## Mesocricetus auratus Nicastrin (Ncstn) [A0A1U7QSJ0]

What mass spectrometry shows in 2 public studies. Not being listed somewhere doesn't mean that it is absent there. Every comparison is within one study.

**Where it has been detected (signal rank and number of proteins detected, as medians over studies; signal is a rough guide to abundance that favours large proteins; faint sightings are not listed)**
- BHK-21 cells — no. 1700 of 7000 (1 study)
- inferior colliculus — no. 2200 of 5000 (1 study)

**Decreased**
- 4 °C cold exposure vs 37 °C [hamster BHK-21 fibroblast cells]: 1.3-fold (n=4)